BHLHB9 (basic helix-loop-helix domain containing, class B, 9) in Sus scrofa

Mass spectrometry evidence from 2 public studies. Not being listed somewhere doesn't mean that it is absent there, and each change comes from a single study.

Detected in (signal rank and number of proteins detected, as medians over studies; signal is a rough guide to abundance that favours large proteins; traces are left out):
right ventricle | #2800 of 5000 (1 study)
left ventricle | #2800 of 5000 (1 study)
pituitary gland | #4300 of 6400 (1 study)